Title: ADRBK1, G protein-coupled receptor kinase, Homo sapiens

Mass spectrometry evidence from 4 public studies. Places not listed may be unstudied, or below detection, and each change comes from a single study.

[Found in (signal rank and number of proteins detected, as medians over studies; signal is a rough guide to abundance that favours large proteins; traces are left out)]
T2 cells	#720 of 4700 (1 study)
blood platelets	#1400 of 4100 (1 study)
LM2 cells	#2800 of 7400 (1 study)
coronary artery smooth muscle cells	#2600 of 4000 (1 study)